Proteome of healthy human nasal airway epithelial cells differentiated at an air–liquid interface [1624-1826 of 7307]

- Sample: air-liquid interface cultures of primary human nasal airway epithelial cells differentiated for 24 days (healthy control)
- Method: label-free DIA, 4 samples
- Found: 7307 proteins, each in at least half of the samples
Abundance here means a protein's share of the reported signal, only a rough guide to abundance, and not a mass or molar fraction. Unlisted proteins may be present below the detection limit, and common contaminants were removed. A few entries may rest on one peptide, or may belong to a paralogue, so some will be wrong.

Intraflagellar transport protein 22 homolog (IFT22) [Q9H7X7]: 98 ppm; Proteasome subunit beta type-5 (PSMB5) [P28074]: 98 ppm; Prefoldin subunit 2 (PFDN2) [Q9UHV9]: 98 ppm; 5'-AMP-activated protein kinase catalytic subunit alpha-1 (PRKAA1) [Q13131]: 98 ppm; Alpha-endosulfine (ENSA) [O43768]: 98 ppm; Kynurenine--oxoglutarate transaminase 3 (KYAT3) [Q6YP21]: 98 ppm; Protein YIPF3 (YIPF3) [Q9GZM5]: 98 ppm; Serpin H1 (SERPINH1) [P50454]: 98 ppm; Sorting nexin-1 (SNX1) [Q13596]: 98 ppm; Intraflagellar transport protein 140 homolog (IFT140) [Q96RY7]: 98 ppm; Serine/threonine-protein kinase N2 (PKN2) [Q16513]: 97 ppm; Transcription elongation factor A protein-like 3 (TCEAL3) [Q969E4]: 97 ppm; Glutathione S-transferase A2 (GSTA2) [P09210]: 97 ppm; Spliceosome associated factor 3, U4/U6 recycling protein (SART3) [Q15020]: 97 ppm; Rho GTPase-activating protein 1 (ARHGAP1) [Q07960]: 97 ppm.
Charged multivesicular body protein 3 (CHMP3) [Q9Y3E7]: 97 ppm; 2-oxoisovalerate dehydrogenase subunit alpha, mitochondrial (BCKDHA) [P12694]: 97 ppm; Claudin-1 (CLDN1) [O95832]: 97 ppm; Membrane-bound acylglycerophosphatidylinositol O-acyltransferase MBOAT7 (MBOAT7) [Q96N66]: 97 ppm; SH3 and PX domain-containing protein 2B (SH3PXD2B) [A1X283]: 97 ppm; Mannose-1-phosphate guanylyltransferase regulatory subunit alpha (GMPPA) [Q96IJ6]: 97 ppm; Ragulator complex protein LAMTOR1 (LAMTOR1) [Q6IAA8]: 96 ppm; Aminoacyl tRNA synthase complex-interacting multifunctional protein 2 (AIMP2) [Q13155]: 96 ppm; Arpin (ARPIN) [Q7Z6K5]: 96 ppm; 3-oxoacyl-[acyl-carrier-protein] reductase (CBR4) [Q8N4T8]: 96 ppm; Solute carrier family 67 member A1 (SLC67A1) [Q96BI1]: 96 ppm; Protein phosphatase Slingshot homolog 3 (SSH3) [Q8TE77]: 96 ppm; Eukaryotic translation initiation factor 3 subunit K (EIF3K) [Q9UBQ5]: 96 ppm; G-rich sequence factor 1 (GRSF1) [Q12849]: 96 ppm; Cilia- and flagella-associated protein 52 (CFAP52) [Q8N1V2]: 96 ppm.
Bifunctional coenzyme A synthase (COASY) [Q13057]: 96 ppm; Synaptophysin-like protein 1 (SYPL1) [Q16563]: 96 ppm; Nicastrin (NCSTN) [Q92542]: 96 ppm; Cell division cycle 5-like protein (CDC5L) [Q99459]: 96 ppm; Double-stranded RNA-specific adenosine deaminase (ADAR) [P55265]: 96 ppm; Fer-1-like protein 6 (FER1L6) [Q2WGJ9]: 96 ppm; Dynein axonemal assembly factor 5 (DNAAF5) [Q86Y56]: 96 ppm; AH receptor-interacting protein (AIP) [O00170]: 95 ppm; Sphingomyelin phosphodiesterase 2 (SMPD2) [O60906]: 95 ppm; Unconventional myosin-Ic (MYO1C) [O00159]: 95 ppm; Small ribosomal subunit protein uS14m (MRPS14) [O60783]: 95 ppm; Nucleoside diphosphate kinase A (NME1) [P15531]: 95 ppm; Dehydrogenase/reductase SDR family member 7 (DHRS7) [Q9Y394]: 95 ppm; Mesencephalic astrocyte-derived neurotrophic factor (MANF) [P55145]: 95 ppm; SWI/SNF-related matrix-associated actin-dependent regulator of chromatin subfamily A member 4 (SMARCA4) [P51532]: 95 ppm.
Small COPII coat GTPase SAR1B (SAR1B) [Q9Y6B6]: 95 ppm; Protein SON (SON) [P18583]: 94 ppm; Aminoacylase-1 (ACY1) [Q03154]: 94 ppm; Eukaryotic peptide chain release factor subunit 1 (ETF1) [P62495]: 94 ppm; Large proline-rich protein BAG6 (BAG6) [P46379]: 94 ppm; NHP2-like protein 1 (SNU13) [P55769]: 94 ppm; Chitinase domain-containing protein 1 (CHID1) [Q9BWS9]: 94 ppm; Endonuclease domain-containing 1 protein (ENDOD1) [O94919]: 94 ppm; m7GpppX diphosphatase (DCPS) [Q96C86]: 94 ppm; Ras-related protein Rap-2b (RAP2B) [P61225]: 94 ppm; Haloacid dehalogenase-like hydrolase domain-containing protein 3 (HDHD3) [Q9BSH5]: 94 ppm; Sorting nexin-6 (SNX6) [Q9UNH7]: 94 ppm; Vesicle transport through interaction with t-SNAREs homolog 1B (VTI1B) [Q9UEU0]: 94 ppm; Metastasis-associated protein MTA2 (MTA2) [O94776]: 94 ppm; Large ribosomal subunit protein uL18m (MRPL18) [Q9H0U6]: 94 ppm.
Ral GTPase-activating protein subunit alpha-2 (RALGAPA2) [Q2PPJ7]: 93 ppm; Syntaxin-7 (STX7) [O15400]: 93 ppm; Serine/threonine-protein kinase PAK 2 (PAK2) [Q13177]: 93 ppm; Prostate stem cell antigen (PSCA) [O43653]: 93 ppm; Protein transport protein Sec24B (SEC24B) [O95487]: 93 ppm; 5-hydroxymethyl-dUMP N-hydrolase (DNPH1) [O43598]: 93 ppm; Cysteine-rich protein 2 (CRIP2) [P52943]: 93 ppm; Cathepsin S (CTSS) [P25774]: 93 ppm; AP-1 complex subunit gamma-1 (AP1G1) [O43747]: 93 ppm; Signal recognition particle subunit SRP68 (SRP68) [Q9UHB9]: 93 ppm; Ubiquitin-fold modifier 1 (UFM1) [P61960]: 93 ppm; Glia maturation factor beta (GMFB) [P60983]: 93 ppm; Ergosterol biosynthetic protein 28 homolog (ERG28) [Q9UKR5]: 93 ppm; Leucine-rich repeat-containing protein 46 (LRRC46) [Q96FV0]: 93 ppm; Solute carrier family 12 member 2 (SLC12A2) [P55011]: 92 ppm.
Ribosomal protein eL42-like (RPL36AL) [Q969Q0]: 92 ppm; LEM domain-containing protein 2 (LEMD2) [Q8NC56]: 92 ppm; Medium-chain acyl-CoA ligase ACSF2, mitochondrial (ACSF2) [Q96CM8]: 92 ppm; Coiled-coil and C2 domain-containing protein 1A (CC2D1A) [Q6P1N0]: 92 ppm; Transmembrane protein 11, mitochondrial (TMEM11) [P17152]: 92 ppm; Unconventional myosin-Vb (MYO5B) [Q9ULV0]: 92 ppm; Plasma alpha-L-fucosidase (FUCA2) [Q9BTY2]: 92 ppm; Peroxiredoxin-4 (PRDX4) [Q13162]: 92 ppm; Succinate dehydrogenase [ubiquinone] cytochrome b small subunit, mitochondrial (SDHD) [O14521]: 92 ppm; Protein NOXP20 (FAM114A1) [Q8IWE2]: 92 ppm; CAAX prenyl protease 1 homolog (ZMPSTE24) [O75844]: 92 ppm; Polypeptide N-acetylgalactosaminyltransferase 2 (GALNT2) [Q10471]: 91 ppm; Galectin-1 (LGALS1) [P09382]: 91 ppm; Rho guanine nucleotide exchange factor TIAM1 (TIAM1) [Q13009]: 91 ppm; Large ribosomal subunit protein bL17m (MRPL17) [Q9NRX2]: 91 ppm.
Methylosome protein WDR77 (WDR77) [Q9BQA1]: 91 ppm; Long-chain fatty acid transport protein 1 (SLC27A1) [Q6PCB7]: 91 ppm; Beta-centractin (ACTR1B) [P42025]: 91 ppm; Ubiquitin-like modifier-activating enzyme 6 (UBA6) [A0AVT1]: 91 ppm; Selenoprotein H (SELENOH) [Q8IZQ5]: 91 ppm; Replication protein A 70 kDa DNA-binding subunit (RPA1) [P27694]: 91 ppm; eIF5-mimic protein 1 (BZW2) [Q9Y6E2]: 91 ppm; Cysteine--tRNA ligase, cytoplasmic (CARS1) [P49589]: 91 ppm; Protein phosphatase 3 catalytic subunit alpha (PPP3CA) [Q08209]: 91 ppm; Protein phosphatase 1 regulatory subunit 7 (PPP1R7) [Q15435]: 91 ppm; Protein transport protein Sec16A (SEC16A) [O15027]: 90 ppm; Lysosomal protective protein (CTSA) [P10619]: 90 ppm; Uncharacterized protein C6orf132 (C6orf132) [Q5T0Z8]: 90 ppm; Large ribosomal subunit protein mL66 (MRPS18A) [Q9NVS2]: 90 ppm; Cilia- and flagella-associated protein 20 (CFAP20) [Q9Y6A4]: 90 ppm.
Serine/threonine-protein kinase 24 (STK24) [Q9Y6E0]: 90 ppm; ADP-ribosylation factor 4 (ARF4) [P18085]: 90 ppm; Lysosomal acid phosphatase (ACP2) [P11117]: 90 ppm; Polyglutamine-binding protein 1 (PQBP1) [O60828]: 90 ppm; POTE ankyrin domain family member F (POTEF/POTEE) [A5A3E0]: 90 ppm; Anamorsin (CIAPIN1) [Q6FI81]: 90 ppm; Transmembrane 9 superfamily member 4 (TM9SF4) [Q92544]: 90 ppm; Calponin-2 (CNN2) [Q99439]: 89 ppm; Serine/threonine-protein phosphatase PGAM5, mitochondrial (PGAM5) [Q96HS1]: 89 ppm; Leucine--tRNA ligase, mitochondrial (LARS2) [Q15031]: 89 ppm; WW domain-binding protein 2 (WBP2) [Q969T9]: 89 ppm; Calcineurin B homologous protein 1 (CHP1) [Q99653]: 89 ppm; Metaxin-1 (MTX1) [Q13505]: 89 ppm; Ribosomal protein S6 kinase alpha-3 (RPS6KA3) [P51812]: 89 ppm; Acetyl-coenzyme A synthetase 2-like, mitochondrial (ACSS1) [Q9NUB1]: 89 ppm.
Diacylglycerol kinase alpha (DGKA) [P23743]: 89 ppm; Cytochrome c oxidase assembly factor 3 homolog, mitochondrial (COA3) [Q9Y2R0]: 89 ppm; Synaptojanin-2-binding protein (SYNJ2BP) [P57105]: 89 ppm; Adaptin ear-binding coat-associated protein 2 (NECAP2) [Q9NVZ3]: 89 ppm; Calcium-regulated heat-stable protein 1 (CARHSP1) [Q9Y2V2]: 89 ppm; Ubiquitin-conjugating enzyme E2 D3 (UBE2D3) [P61077]: 89 ppm; Protein PRRC2C (PRRC2C) [Q9Y520]: 89 ppm; Actin-like protein 6A (ACTL6A) [O96019]: 89 ppm; Mitochondrial outer membrane protein SLC25A46 (SLC25A46) [Q96AG3]: 89 ppm; Mevalonate kinase (MVK) [Q03426]: 88 ppm; Large ribosomal subunit protein mL65 (MRPS30) [Q9NP92]: 88 ppm; Regulator of microtubule dynamics protein 3 (RMDN3) [Q96TC7]: 88 ppm; PDZ domain-containing protein GIPC1 (GIPC1) [O14908]: 88 ppm; Haloacid dehalogenase-like hydrolase domain-containing 5 (HDHD5) [Q9BXW7]: 88 ppm; Nuclear pore complex protein Nup155 (NUP155) [O75694]: 88 ppm.
Choline transporter-like protein 1 (SLC44A1) [Q8WWI5]: 88 ppm; Calpain-13 (CAPN13) [Q6MZZ7]: 88 ppm; Alkyldihydroxyacetonephosphate synthase, peroxisomal (AGPS) [O00116]: 88 ppm; Ribosome-recycling factor, mitochondrial (MRRF) [Q96E11]: 88 ppm; Tubulin beta-2A chain (TUBB2A) [Q13885]: 88 ppm; NADH dehydrogenase [ubiquinone] 1 beta subcomplex subunit 3 (NDUFB3) [O43676]: 88 ppm; Serine hydrolase BPHL (BPHL) [Q86WA6]: 88 ppm; RNA-binding protein FXR1 (FXR1) [P51114]: 88 ppm; Eukaryotic translation initiation factor 3 subunit J (EIF3J) [O75822]: 88 ppm; Cytoskeleton-associated protein 5 (CKAP5) [Q14008]: 88 ppm; Mucin-20 (MUC20) [Q8N307]: 88 ppm; RNA-binding protein 15 (RBM15) [Q96T37]: 88 ppm; Mesothelin (MSLN) [Q13421]: 88 ppm; Tumor susceptibility gene 101 protein (TSG101) [Q99816]: 88 ppm; Receptor-type tyrosine-protein phosphatase F (PTPRF) [P10586]: 87 ppm.
Endophilin-B1 (SH3GLB1) [Q9Y371]: 87 ppm; H/ACA ribonucleoprotein complex subunit 1 (GAR1) [Q9NY12]: 87 ppm; Plasminogen activator inhibitor 2 (SERPINB2) [P05120]: 87 ppm; SRA stem-loop-interacting RNA-binding protein, mitochondrial (SLIRP) [Q9GZT3]: 87 ppm; Endonuclease G, mitochondrial (ENDOG) [Q14249]: 87 ppm; Striatin (STRN) [O43815]: 87 ppm; TP53-binding protein 1 (TP53BP1) [Q12888]: 87 ppm; Phosphatidylinositol transfer protein alpha isoform (PITPNA) [Q00169]: 87 ppm; Sorting and assembly machinery component 50 homolog (SAMM50) [Q9Y512]: 87 ppm; Ras-related protein Rab-27B (RAB27B) [O00194]: 87 ppm; Leukocyte surface antigen CD47 (CD47) [Q08722]: 87 ppm; Galectin-9 (LGALS9) [O00182]: 86 ppm; Protein TFG (TFG) [Q92734]: 86 ppm; Glutamate--cysteine ligase regulatory subunit (GCLM) [P48507]: 86 ppm; Cytochrome c oxidase subunit 6A1, mitochondrial (COX6A1) [P12074]: 86 ppm.
Urokinase-type plasminogen activator (PLAU) [P00749]: 86 ppm; Rho-related GTP-binding protein RhoG (RHOG) [P84095]: 86 ppm; Talin-1 (TLN1) [Q9Y490]: 86 ppm; Serine/threonine-protein phosphatase PP1-gamma catalytic subunit (PPP1CC) [P36873]: 86 ppm; Malonyl-CoA-acyl carrier protein transacylase, mitochondrial (MCAT) [Q8IVS2]: 86 ppm; ATP synthase F(1) complex subunit delta, mitochondrial (ATP5F1D) [P30049]: 86 ppm; Dephospho-CoA kinase domain-containing protein (DCAKD) [Q8WVC6]: 86 ppm; Radial spoke head 14 homolog (RSPH14) [Q9UHP6]: 86 ppm; Beta-enolase (ENO3) [P13929]: 86 ppm; Guanine nucleotide-binding protein-like 1 (GNL1) [P36915]: 86 ppm; Arf-GAP domain and FG repeat-containing protein 1 (AGFG1) [P52594]: 86 ppm; Gamma-glutamylcyclotransferase (GGCT) [O75223]: 85 ppm; Putative divalent cation/proton antiporter TMEM165 (TMEM165) [Q9HC07]: 85 ppm; NADH dehydrogenase [ubiquinone] 1 alpha subcomplex subunit 11 (NDUFA11) [Q86Y39]: 85 ppm; Mitotic interactor and substrate of PLK1 (MISP) [Q8IVT2]: 85 ppm.
DnaJ homolog subfamily C member 8 (DNAJC8) [O75937]: 85 ppm; Transmembrane protein 231 (TMEM231) [Q9H6L2]: 85 ppm; EF-hand domain-containing protein 1 (EFHC1) [Q5JVL4]: 85 ppm; Caprin-1 (CAPRIN1) [Q14444]: 85 ppm; Complement factor H (CFH) [P08603]: 85 ppm; Acylphosphatase-1 (ACYP1) [P07311]: 85 ppm; Protein kinase C delta type (PRKCD) [Q05655]: 85 ppm; Intraflagellar transport protein 70A (IFT70A) [Q86WT1]: 85 ppm; Receptor expression-enhancing protein 4 (REEP4) [Q9H6H4]: 85 ppm; Diphosphomevalonate decarboxylase (MVD) [P53602]: 85 ppm; SWI/SNF complex subunit SMARCC2 (SMARCC2) [Q8TAQ2]: 85 ppm; Large ribosomal subunit protein mL43 (MRPL43) [Q8N983]: 84 ppm; Protein dpy-30 homolog (DPY30) [Q9C005]: 84 ppm; Heterogeneous nuclear ribonucleoprotein L-like (HNRNPLL) [Q8WVV9]: 84 ppm; Guanine nucleotide-exchange factor SEC12 (PREB) [Q9HCU5]: 84 ppm.
U6 snRNA-associated Sm-like protein LSm6 (LSM6) [P62312]: 84 ppm; WW domain-binding protein 11 (WBP11) [Q9Y2W2]: 84 ppm; Vacuolar protein sorting-associated protein 52 homolog (VPS52) [Q8N1B4]: 84 ppm; Large ribosomal subunit protein uL23m (MRPL23) [Q16540]: 84 ppm; Tetratricopeptide repeat protein 1 (TTC1) [Q99614]: 84 ppm; Basal cell adhesion molecule (BCAM) [P50895]: 84 ppm; Purine nucleoside phosphorylase (PNP) [P00491]: 84 ppm; Retinaldehyde dehydrogenase 3 (ALDH1A3) [P47895]: 84 ppm.